**Oxidored_FMN domain-containing protein (orf19.10946) in Candida albicans**

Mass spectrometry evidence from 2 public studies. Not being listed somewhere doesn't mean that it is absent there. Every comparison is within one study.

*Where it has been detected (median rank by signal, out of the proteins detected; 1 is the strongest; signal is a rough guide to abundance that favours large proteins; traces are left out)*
- cultured cells — #880 of 3300 (1 study)
- bone marrow-derived macrophages (Mus musculus with Candida albicans) — #5700 of 9300 (1 study)

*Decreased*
- Spider medium vs YNB minimal medium — Candida albicans SC5314 cells — 1.8× (n=4)